OPG039 (Interferon antagonist OPG040) in Vaccinia virus [P04297]

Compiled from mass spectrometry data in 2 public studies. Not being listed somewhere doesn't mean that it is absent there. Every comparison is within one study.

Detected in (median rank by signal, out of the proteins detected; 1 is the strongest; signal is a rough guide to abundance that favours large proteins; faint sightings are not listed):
  HFFF-TERT fibroblasts (Homo sapiens with Vaccinia virus) | no. 3700 of 8100 (1 study)

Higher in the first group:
  vaccinia virus 4 h vs 18 h mock, in human HFFF-TERT fibroblasts: 10x (n=3)
  vaccinia virus 6 h vs 18 h mock, in human HFFF-TERT fibroblasts: 14x (n=3)
  vaccinia virus 8 h vs 18 h mock, in human HFFF-TERT fibroblasts: 15x (n=3)
  vaccinia virus 12 h vs 18 h mock, in human HFFF-TERT fibroblasts: 11x (n=3); this study has 2 more such comparisons
  vvDD-IL15 vaccinia virus infection vs mock, in human PANC-1 pancreatic carcinoma cells: 6.7x (n=4)
  vvDD-IL2 vaccinia virus infection vs mock, in human PANC-1 pancreatic carcinoma cells: 5.2x (n=4)